# PUT1, Proline dehydrogenase, mitochondrial in Saccharomyces cerevisiae

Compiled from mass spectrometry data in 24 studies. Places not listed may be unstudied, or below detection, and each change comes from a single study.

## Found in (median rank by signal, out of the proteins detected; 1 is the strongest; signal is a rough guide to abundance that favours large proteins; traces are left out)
- cultured cells; #1700 of 3800 (13 studies, middle half 1500 to 2200)

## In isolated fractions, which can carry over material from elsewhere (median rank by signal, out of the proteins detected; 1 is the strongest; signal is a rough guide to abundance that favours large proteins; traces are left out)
- cultured cells, nucleus; #480 of 3300 (1 study)

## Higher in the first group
- tunicamycin (4 h) vs untreated, in rpn4 deletion cells — wild-type Saccharomyces cerevisiae cells grown in SCD medium — 2.8× (n=4)
- nitrogen limitation (C/N 30) vs carbon limitation — Saccharomyces cerevisiae chemostat cultures at dilution rate 0.2 per hour — 6.9× (n=2)
- nitrogen limitation (C/N 50) vs carbon limitation — Saccharomyces cerevisiae chemostat cultures at dilution rate 0.2 per hour — 9.3× (n=2)
- nitrogen limitation (C/N 115) vs carbon limitation — Saccharomyces cerevisiae chemostat cultures at dilution rate 0.2 per hour — 9.7× (n=2)
- Hsf1 depletion with Msn2/Msn4 deletion vs control strain, at 42 °C for 30 min — Saccharomyces cerevisiae anchor-away strain cells — 4.4× (n=3)
- 2 h glycerol at 37°C vs glucose, wild type — Saccharomyces cerevisiae BY4741 cells — 51× (n=4)
- pho81 deletion vs wild type, both under phosphate starvation — Saccharomyces cerevisiae W303-derived yeast cells — 1.7× (n=3)
- ethanol vs glucose as carbon source, wild type — Saccharomyces cerevisiae cells — quantified only in WT ethanol (n=4)
- PSD1 overexpression import stress vs no stress — whole-cell lysates of W303 yeast expressing V5-Pdr3 — 3.3× (n=3)
- oleate vs glucose as carbon source — whole cells of Saccharomyces cerevisiae strain BY4741 — 2.5× (n=4)
- glucose starvation in SC medium for 20 h vs exponential growth in glucose medium — haploid Saccharomyces cerevisiae cells grown in SCD medium — 3.9× (n=4)
- prior heat shock vs no heat shock, 1 h glucose starvation — haploid Saccharomyces cerevisiae cells grown in SCD medium — 2.1× (n=4)
- prior heat shock vs no heat shock, 1 h glucose starvation with antimycin A — haploid Saccharomyces cerevisiae cells grown in SCD medium — 2.2× (n=4)
- 37 °C vs 23 °C in wild type — mitochondria isolated from Saccharomyces cerevisiae YPH499 cells — 1.5× (n=4)

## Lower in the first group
- 2 h recovery vs YPE growth, wild type — Saccharomyces cerevisiae cells — 2.9× (n=3)
- ubc4 deletion vs wild type — exponentially growing Saccharomyces cerevisiae W303 cells in YEPD medium at 25 °C — 1.3× (n=3)
- atg13 deletion vs wild type, both under nitrogen starvation — Saccharomyces cerevisiae W303-derived yeast cells — 2.5× (n=3)
- atg13 pho81 double deletion vs wild type, both under nitrogen starvation — Saccharomyces cerevisiae W303-derived yeast cells — 3.7× (n=3)
- antimycin A vs no antimycin A, 20 h glucose starvation — haploid Saccharomyces cerevisiae cells grown in SCD medium — 2.7× (n=4)

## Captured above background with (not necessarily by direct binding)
- intermembrane space APEX vs no APEX, wild type — streptavidin pull-downs of biotinylated proteins from isolated mitochondria of Saccharomyces cerevisiae — 6.5× (n=4)